# Mus musculus Lzts1 Leucine zipper putative tumor suppressor 1

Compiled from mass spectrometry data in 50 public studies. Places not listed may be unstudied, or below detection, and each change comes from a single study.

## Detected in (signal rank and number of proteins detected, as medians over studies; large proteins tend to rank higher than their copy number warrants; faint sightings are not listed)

* prefrontal cortex [#2200 of 5600 (4 studies, 1900 to 3000)]
* cortical neurons [#3300 of 8600 (1 study)]
* hippocampus [#3000 of 6600 (10 studies, middle half 2700 to 4300)]
* cerebral cortex [#3200 of 6900 (6 studies, 1400 to 4000)]
* brain [#3300 of 6500 (14 studies, middle half 2800 to 4100)]
* striatum [#3200 of 6100 (6 studies, 2000 to 4500)]
* late 2-cell embryo [#3000 of 5200 (2 studies, 2800 to 3200)]
* MII oocytes [#3000 of 5200 (2 studies, 2600 to 3400)]
* embryonic cerebral cortex [#3600 of 6200 (2 studies, 2400 to 4700)]
* stomach [#4100 of 7700 (1 study)]
* hippocampal neurons [#4900 of 8000 (1 study)]
* primary neurons [#6100 of 9200 (1 study)]
* kidney [#6600 of 11000 (1 study)]

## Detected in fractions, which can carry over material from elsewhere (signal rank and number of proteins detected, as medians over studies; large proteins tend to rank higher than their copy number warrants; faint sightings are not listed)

* cerebral cortex, synaptoneurosomes [#1700 of 8600 (1 study)]

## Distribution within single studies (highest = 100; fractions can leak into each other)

* MII oocytes 100, late 2-cell embryo 78, 4-cell embryo 66, 8-cell embryo 51, down to late 1-cell embryo 37
* brain 100, kidney 20, liver 17
* septum 100, frontal cortex 75, olfactory bulb 71, striatum 45, down to tectum 25

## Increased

* brain of C57BL/6J mice; 4 weeks vs 1 week of age: 1.6× (n=9)

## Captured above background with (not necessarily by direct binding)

* streptavidin pull-downs of biotinylated proteins from mouse cortical neurons; PSD95 turboID vs no turboID: 3.3× (n=2)
* biotinylated proteins captured from hippocampal CA1 pyramidal neurons of mice; PSD95 intrabody-TurboID vs control TurboID, wild-type mice, 1 month: 2.8× (n=4)
* biotinylated proteins captured from hippocampal CA1 pyramidal neurons of mice; PSD95 intrabody-TurboID vs control TurboID, AppNL-G-F mice, 1 month: 2.8× (n=4)
* biotinylated proteins captured from hippocampal CA1 pyramidal neurons of mice; PSD95 intrabody-TurboID vs control TurboID, wild-type mice, 6 months: 2.5× (n=4)
* biotinylated proteins captured from hippocampal CA1 of mice; PSD95-TurboID in stratum oriens vs control TurboID: 2.7× (n=4); this study has 2 more such comparisons
* streptavidin pull-downs from somatosensory cortex of Tlx3-Cre mice (layer 5 IT neurons); PSD-targeted TurboID vs no TurboID: quantified only in Tlx3 PSD (n=2)
* streptavidin pull-downs from somatosensory cortex of Tlx3-Cre mice (layer 5 IT neurons); PSD-targeted TurboID vs cytoplasmic TurboID: 3.1× (n=3)
* streptavidin pull-downs from somatosensory cortex of Sim1-Cre mice (layer 5 PT neurons); PSD-targeted TurboID vs cytoplasmic TurboID: 4.7× (n=3)

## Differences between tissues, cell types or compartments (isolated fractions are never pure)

* Mus musculus synaptic membranes; cerebellum vs hippocampus, males: 1.8× lower (n=4)
* Mus musculus; kidney vs brain: 5.2× lower (n=2)
* Mus musculus; liver vs brain: 6× lower (n=2)

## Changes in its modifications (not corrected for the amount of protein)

* S233 phosphorylation (P60853): cortex of 4-6 week-old mice; TrkC D240A;D242A knock-in vs wild type: 1.3× higher (n=4)
* S233 phosphorylation (P60853): cultured hippocampal neurons from mouse embryos (DIV21); high KCl (56 mM, 5 min) vs low KCl (5.6 mM, 5 min): 3.2× lower (n=4)
* S233 phosphorylation (P60853): hippocampus of 4-week-old mice; TrkC D240A;D242A knock-in vs wild type: 1.4× higher (n=4)
* S283 phosphorylation (P60853): hippocampus of adult male C57BL/6N mice; pilocarpine-induced status epilepticus vs mock treatment, both 4 h after, diazepam given to both: 1.8× lower (n=4)
* S319 phosphorylation (P60853): cultured hippocampal neurons from mouse embryos (DIV21); high KCl (56 mM, 5 min) vs low KCl (5.6 mM, 5 min): 2.1× lower (n=4)
* S47+S50 phosphorylation (P60853): cortex of 4-6 week-old mice; TrkC D240A;D242A knock-in vs wild type: 1.4× higher (n=4)
* S50 phosphorylation (P60853): cortex of 4-6 week-old mice; TrkC D240A;D242A knock-in vs wild type: 1.5× higher (n=4)